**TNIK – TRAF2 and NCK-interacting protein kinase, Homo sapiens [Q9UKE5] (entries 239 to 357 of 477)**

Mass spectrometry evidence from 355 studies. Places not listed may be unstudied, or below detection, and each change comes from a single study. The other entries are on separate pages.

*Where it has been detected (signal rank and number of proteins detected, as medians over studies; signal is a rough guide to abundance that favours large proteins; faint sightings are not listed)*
A375 cells: rank 5800 of 8600 (2 studies, 5600 to 5900)
IMR-90 cells: rank 5800 of 8500 (1 study)
HEK293 Flp-In cells: rank 5900 of 8400 (1 study)
prostate cancer cells: rank 6500 of 9600 (1 study)

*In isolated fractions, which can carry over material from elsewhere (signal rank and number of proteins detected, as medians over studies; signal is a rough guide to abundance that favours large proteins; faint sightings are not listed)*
MCF10A cells, extracellular vesicles: rank 140 of 1000 (1 study)
HEK293T cells, extracellular vesicles: rank 230 of 2100 (3 studies, 210 to 240)
K562 cells, lysosomal insoluble fraction: rank 430 of 3600 (1 study)
A3.01 cells, extracellular vesicles: rank 230 of 770 (1 study)
iPSC-derived astrocytes, extracellular vesicles: rank 500 of 3600 (1 study)
iPSC-derived astrocytes, extracellular vesicles (Homo sapiens with JC polyomavirus): rank 570 of 3600 (1 study)
OVCAR-8 cells, cell surface: rank 380 of 1300 (1 study)
MCF-12F cells, mitochondria: rank 540 of 2100 (1 study)
COLO 205 cells, extracellular vesicles: rank 580 of 2100 (1 study)
angular gyrus, sarkosyl-insoluble fraction: rank 1300 of 7500 (1 study)
K562 cells, lysosomes: rank 960 of 3700 (1 study)
LAPC-4 cells, extracellular vesicles: rank 1500 of 5600 (1 study)
fibroblasts, organelles (Homo sapiens with Murine respirovirus): rank 1900 of 6700 (1 study)

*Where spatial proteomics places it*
cytosol, including cytoskeleton: HCC827 cells, NCI-H322 cells

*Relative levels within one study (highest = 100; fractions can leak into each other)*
pleura cancer cell lines 100, kidney cancer cell lines 84, thyroid cancer cells 54, skin cancer cell lines 53, down to bone cancer cell lines 18
HCC70 cells 100, HCC1937 cells 91, BT-549 cells 54, HCC1954 cells 54, down to LCC2 cells 29
BT-20 cells 100, T47D cells 52, MDA-MB-157 cells 49, HCC1143 cells 32, down to MCF7 cells 22
HCC1937 cells 100, SUM185PE cells 62, MDA-MB-231 cells 58, HCC1599 cells 17, down to HCC2157 cells 11
induced pluripotent stem cells 100, embryoid bodies 41, foreskin fibroblasts 39
induced pluripotent stem cells 100, HT-29 cells 50, RKO cells 19
embryonic stem cells 100, foreskin fibroblasts 54, embryoid bodies 49
HEL92.1.7 cells 100, SET-2 cells 68, SD-1 cells 55, KG-1a cells 50, down to PLB-985 cells 14
COR-L24 cells 100, SU.86.86 cells 46, KYSE-270 cells 40, TT cells 20
SK-N-AS cells 100, HEK293T cells 36, Jurkat cells 14, CAL-33 cells 7
HCT116 cells 100, HEK293T cells 98, RPE1 cells 86, U2OS cells 58
K562 cells 100, SK-MEL-2 cells 60, NCI-H1975 cells 46, LPS141 cells 25, down to Jurkat cells 8
fractions of HEK293T cells: SEC61b-positive ER membrane vesicles 100, microsomes 63, whole 46

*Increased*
human A673 Ewing sarcoma cells with doxycycline-inducible EWSR1-FLI1 shRNA; doxycycline-induced EWSR1-FLI1 knockdown vs untreated: 1.9-fold (n=3)
10-week cortical organoids differentiated from human induced pluripotent stem cells vs human induced pluripotent stem cells (UCLiOO017-A-1 line); cortical organoids (IDMA medium) vs undifferentiated iPSCs: 1.6-fold (n=3)
microdissected parenchymal regions of pancreas from pancreatic ductal adenocarcinoma patients; neoplastic parenchyma vs histologically healthy acinar parenchyma: 2.4-fold (n=9)
human GSC456 glioblastoma stem cells; YRDC knockdown vs control knockdown, both in high threonine medium: 1.4-fold (n=4)
human HCC827 lung adenocarcinoma cells; gefitinib-resistant HCC827/GR vs parental HCC827: quantified only in GR resistant (n=3)
human hiPSC-derived Ngn2-induced neurons vs human hiPSCs; Ngn2-induced neurons (18 days) vs hiPSCs: 1.8-fold (n=2)
human iPSC-derived NGN2-induced glial-free excitatory neurons (igNeurons) differentiated from iPSCs; day 40 neurons vs undifferentiated iPSCs: 2.1-fold (n=3)
human induced pluripotent stem cells differentiated into keratinocytes in culture; passage 0 vs day 17 of differentiation: 1.9-fold (n=5)
human K562 cells with SNORD91A gene inactivated; PMA vs untreated, in SNORD91A-inactivated cells: 1.7-fold (n=4)
human K562 cells; 10-fold excess cysteine vs complete medium (24 h): 2-fold (n=4)
human LUHMES cells differentiated towards neurons in culture; day 15 of differentiation vs day 0, wild type: quantified only in WT day 15 (n=3)
human MDA-MB-231 breast cancer cells; palbociclib (7 days) vs DMSO, in serum-containing medium: 2.5-fold (n=2)
human MDA-MB-231 breast cancer cells; palbociclib (7 days) vs DMSO, serum-free medium for the last 24 h: 1.9-fold (n=3)
monocyte-derived myeloid cells from healthy human blood donors; CAF-induced MDSC vs immature dendritic cells: quantified only in CAF-induced MDSC (n=3)
hSYN1::dTomato-positive cells FACS-sorted from telencephalic organoids grown from human H9 dual reporter stem cells; day 120 vs day 40 in hSYN1::dTomato+ neurons: 1.5-fold (n=3)
human OCI-Ly18 diffuse large B cell lymphoma cells; DOT1L inhibitor plus EZH2 inhibitor vs DMSO: 2.3-fold (n=4)
human PANC-1 pancreatic carcinoma cells; vvDD-IL15 vaccinia virus infection vs mock: 1.3-fold (n=4)
pancreatic cells differentiated in vitro from human embryonic stem cell line HUES8; day 59 duct-like organoids vs day 13 pancreatic progenitors: 1.3-fold (n=3)
human RD-ES Ewing sarcoma cells with doxycycline-inducible EWSR1-FLI1 shRNA; doxycycline-induced EWSR1-FLI1 knockdown vs untreated: 1.9-fold (n=3)
human ReNcell neural stem cells differentiated into neurons; day 18 vs day 0 of neuronal induction, 3D culture: 1.3-fold (n=2)
human induced pluripotent stem cell-derived retinal pigment epithelium monolayers; 48 h after enzymatic dissociation vs undissociated monolayer: 2-fold (n=3)
human SH-SY5Y neuroblastoma cells; differentiated vs undifferentiated, wild type: quantified only in Diff WT (n=3)
intact dorsal forebrain-enriched telencephalic organoids grown from human H9 embryonic stem cells; day 90 vs day 60: 1.5-fold (n=3)
human naive pluripotent stem cells differentiated in 2D culture toward trophectoderm; 2% DMSO vs N2B27 medium without DMSO: 3.9-fold

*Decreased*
human A431 epidermoid carcinoma cells; gefitinib (48 h) vs untreated, both with control siRNA: 1.3-fold (n=3)
human A549 cells; influenza A virus infection (18 h) vs mock: quantified only in mock (n=3)
primary B cells isolated from human peripheral blood and cultured; EBV infection (7 days) vs uninfected: 1.3-fold (n=3)
extracellular vesicles from conditioned medium of human bone marrow mesenchymal stromal cells vs extracellular vesicles prepared from unconditioned platelet lysate-supplemented culture medium; active MSC-EV preparations vs platelet lysate EV control: 1.6-fold (n=3)
cultured human cells; covalent PIN1 inhibitor CL71 vs DMSO: 1.3-fold (n=2)
embryoid bodies differentiated from human hi12 iPSCs vs human hi12 induced pluripotent stem cells; embryoid bodies vs iPSCs: 2.4-fold (n=3)
embryoid bodies differentiated from human H9 embryonic stem cells vs human H9 embryonic stem cells; embryoid body differentiation vs undifferentiated stem cells: 1.6-fold (n=3)
embryoid bodies differentiated from human HS980 embryonic stem cells vs human HS980 embryonic stem cells; embryoid body differentiation vs undifferentiated stem cells: 2-fold (n=3)
FACS-sorted erythroid cells from in vitro differentiation of human CD34+ hematopoietic stem and progenitor cells; polychromatophilic stage vs late basophilic stage: 1.5-fold (n=4)
human HEK293 wild-type cells; hypoxia (1% O2, 1 week) vs normoxia (21% O2): 2.2-fold (n=3)
human HEK293T cells; cysteine-free medium vs complete medium (24 h): 2-fold (n=4)
human HEK293T cells; MG132 vs DMSO in cysteine-free medium: 2.3-fold (n=4)
human HEK293T cells; MLN4924 vs DMSO in cysteine-free medium: 2.4-fold (n=4)
human Hep3B hepatoma cells with endogenous PNPLA3 (HiBiT-tagged); PNPLA3-I148M vs wild-type PNPLA3: 1.3-fold (n=8)
human HT-29 colorectal adenocarcinoma cells; 25 µM mitragynine (24 h) vs DMSO vehicle: quantified only in vehicle control (n=5)
H9 human embryonic stem cells differentiating into induced neurons by NGN2 induction; day 1 vs day 0 of neuronal differentiation: 1.5-fold (n=2)
H9 human embryonic stem cells differentiating into induced neurons by NGN2 induction; day 2 vs day 0 of neuronal differentiation: 2.1-fold (n=2)
H9 human embryonic stem cells differentiating into induced neurons by NGN2 induction; day 4 vs day 0 of neuronal differentiation: 2.2-fold (n=2)
H9 human embryonic stem cells differentiating into induced neurons by NGN2 induction; day 6 vs day 0 of neuronal differentiation: 2.2-fold (n=2); this study has 3 more such comparisons
human iPSC-derived cells carrying doxycycline-inducible NGN2, cultured feeder-free; day 7 of neuronal induction vs undifferentiated iPSCs: 1.8-fold (n=3)
small extracellular vesicles from the supernatant of human iPSC-derived astrocytes; JC polyomavirus infection (day 21) vs mock infection: 2-fold (n=4)
small extracellular vesicles from the supernatant of human iPSC-derived astrocytes; JC polyomavirus infection (day 28) vs mock infection: 1.9-fold (n=4)
human induced pluripotent stem cells differentiated into keratinocytes in culture; day 17 of differentiation vs day 0: 9.9-fold (n=5)
human KOLF2.1J iPSCs differentiated into neurons in culture; day 3 of neuronal differentiation vs undifferentiated iPSCs: 28-fold (n=5)
human KOLF2.1J iPSCs differentiated into neurons in culture; day 7 of neuronal differentiation vs undifferentiated iPSCs: 19-fold (n=5)
human KOLF2.1J iPSCs differentiated into neurons in culture; day 10 of neuronal differentiation vs undifferentiated iPSCs: 9.5-fold (n=5)
human KOLF2.1J iPSCs differentiated into neurons in culture; day 14 of neuronal differentiation vs undifferentiated iPSCs: 3.6-fold (n=5)
human NGN3-inducible iPSC-derived neurons (NGN3m line) differentiated in culture; day 1 vs day 0 of doxycycline-induced NGN3 differentiation: 1.9-fold (n=3)
human NGN3-inducible iPSC-derived neurons (NGN3m line) differentiated in culture; day 3 vs day 0 of doxycycline-induced NGN3 differentiation: quantified only in Day 0 (n=3)
human NGN3-inducible iPSC-derived neurons (NGN3m line) differentiated in culture; day 5 vs day 0 of doxycycline-induced NGN3 differentiation: quantified only in Day 0 (n=3)
human iPSC-derived (KOLF2.1J) neurons differentiated for 21 days; HSV-1 (MOI 0.1, 5 days) vs mock infection: 1.6-fold (n=3)
human Ff-I01 iPSCs differentiated into hepatocyte-like cells in 2D culture; day 4 of differentiation vs day 0 iPSCs: 3.1-fold (n=2)
human Ff-I01 iPSCs differentiated into hepatocyte-like cells in 2D culture; day 7 of differentiation vs day 0 iPSCs: 5.6-fold (n=3)
human Ff-I01 iPSCs differentiated into hepatocyte-like cells in 2D culture; day 9 of differentiation vs day 0 iPSCs: 5.4-fold (n=3)
human Ff-I01 iPSCs differentiated into hepatocyte-like cells in 2D culture; day 11 of differentiation vs day 0 iPSCs: 1.6-fold (n=3)
in vitro differentiated human SGBS adipocytes; rosiglitazone vs DMSO (8 days): 3.2-fold (n=3)
human SK-N-BE2 neuroblastoma cells expressing Cas9; MPP8 knockout vs non-targeting control: 1.9-fold (n=3)
in vitro stimulated primary human T cells; chronic vs acute stimulation at day 6: 6.8-fold (n=3)
in vitro stimulated primary human T cells; chronic vs acute stimulation at day 8: 6.6-fold (n=3)
human U251 glioblastoma cells under continuous temozolomide treatment; temozolomide for 21 days vs untreated: 1.7-fold (n=5)
chromatin fraction of human U2OS cells; H2O2 (60 min) vs untreated: 3-fold (n=4)
human WaGa Merkel cell carcinoma cells; TA shRNA knockdown vs no knockdown, both with doxycycline for 9 days: 1.7-fold (n=3)

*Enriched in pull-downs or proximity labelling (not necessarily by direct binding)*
streptavidin pull-downs of biotinylated proteins from human T-REx Flp-In HEK293 cells expressing Flag-miniTurbo; miniTurbo-NEDD4-1 proximity labeling vs miniTurbo alone: 5.3-fold (n=2)
BirA*-FLAG bait BioID streptavidin pull-downs from human Flp-In T-REx 293 cells; Kir2.1 Δ314-315 mutant BioID vs transmembrane control BioID: 3-fold (n=3)
streptavidin pull-downs of biotinylated proteins from human HEK293 Flp-In T-REx cells carrying BirA*-FLAG-HDLBP; BirA*-FLAG-HDLBP induced (doxycycline) vs uninduced, both with biotin: quantified only in HDLBP BioID (n=2)
streptavidin pull-downs of biotinylated proteins from human HEK293 cells expressing BioID2 fusions; nsp1-BioID2 pull-down vs BioID2-HA control pull-down: 6.5-fold (n=2)
tandem affinity purifications from human HEK Flp-In cells; INTS13 C-terminal deletion pull-down vs GFP control, normal growth: quantified only in INTS13 normal (n=4)
tandem affinity purifications from human HEK Flp-In cells; INTS13 C-terminal deletion pull-down vs GFP control, heat stress: quantified only in INTS13 heat (n=4)
streptavidin pull-downs of miniTurbo proximity labelling in human Flp-In T-REx 293 cells; LYN-miniTurbo pull-down vs GFP-miniTurbo, both DMSO: 4-fold (n=3)
streptavidin pull-downs from human HEK293T cells; miniTurbo-CSNK1G1 (30 min biotin) vs miniTurbo-V5 alone (60 min biotin): quantified only in CK1γ1 bait (n=3)
streptavidin pull-downs from human HEK293T (Flp-In T-REx 293) cells with tetracycline-induced expression of the biotin ligase BirA*, grown with biotin; PSMA4-BirA* pull-down vs BirA* alone: 3.3-fold (n=4)
BioID streptavidin pull-downs from human HEK293T cells; TRMT112-BirA* pull-down vs BirA* alone: 3.3-fold (n=5)
streptavidin pull-downs from human HEK293 T-REx cells expressing BirA*-FLAG fusions, induced with tetracycline and treated with biotin; EPHA2-BirA*-FLAG BioID vs YFP-BirA*-FLAG control: 5-fold (n=3)
streptavidin pull-downs from human HLF hepatocellular carcinoma cells expressing doxycycline-induced BirA-tagged proteins; BirA-alpha-catenin pull-down vs BirA empty vector: quantified only in BirA-CTNNA1 (n=3)

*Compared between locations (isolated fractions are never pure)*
microdissected layers of human developing neocortex; cortical plate vs ventricular zone: 3.3-fold higher (n=4, technical repeats)
conditioned medium of human DiFi colorectal cancer cells; exomeres vs extracellular vesicle pellet, 2D culture: quantified only in EV pellet 2D (n=3)
conditioned medium of human DiFi colorectal cancer cells; supermeres vs extracellular vesicle pellet, 2D culture: quantified only in EV pellet 2D (n=3)
conditioned medium of human DiFi colorectal cancer cells grown in a 3D hollow-fiber bioreactor; non-vesicular fraction vs small EVs: 2.8-fold lower (n=4)
Homo sapiens; fibroblasts vs iPSCs: 2.6-fold lower (n=3)
Homo sapiens; foreskin fibroblasts vs H9 embryonic stem cells: 1.4-fold lower (n=3)
Homo sapiens; foreskin fibroblasts vs HS980 embryonic stem cells: 1.8-fold lower (n=3)
Homo sapiens; hepatic stellate cells vs hepatocytes: quantified only in Stellate cells (n=3)
Homo sapiens; HT-29 cells vs iPSCs: 1.9-fold lower (n=3)
Homo sapiens; hiPS cells vs HEK293 cells, both carrying inducible KRAB-dCas9: 6.8-fold higher (n=3)